# Gallus gallus ASPSCR1, ASPSCR1, UBX domain containing tether for SLC2A4

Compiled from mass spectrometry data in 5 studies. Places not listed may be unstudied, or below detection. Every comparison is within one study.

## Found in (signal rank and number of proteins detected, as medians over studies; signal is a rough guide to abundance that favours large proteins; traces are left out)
brain  no. 2200 of 6300 (1 study)
embryonic fibroblasts  no. 1600 of 2300 (1 study)
DT40 cells  no. 2600 of 6100 (1 study)
liver  no. 3200 of 5300 (1 study)

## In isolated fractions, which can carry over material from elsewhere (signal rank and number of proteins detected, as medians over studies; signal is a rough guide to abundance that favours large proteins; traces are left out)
DT40 cells, chromatin  no. 1100 of 4200 (1 study)